AKR1C1 (Aldo_ket_red domain-containing protein), Cavia porcellus

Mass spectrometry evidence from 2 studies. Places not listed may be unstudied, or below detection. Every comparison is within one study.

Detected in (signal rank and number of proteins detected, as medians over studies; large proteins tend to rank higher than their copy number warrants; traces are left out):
choroid	rank 230 of 6700 (1 study)
cochlea	rank 190 of 1300 (1 study)
sclera	rank 1000 of 6100 (1 study)
retina	rank 2200 of 6600 (1 study)

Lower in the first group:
albino vs pigmented guinea pigs, both hyperopic, in retina of postnatal day 14 guinea pigs: 1.6x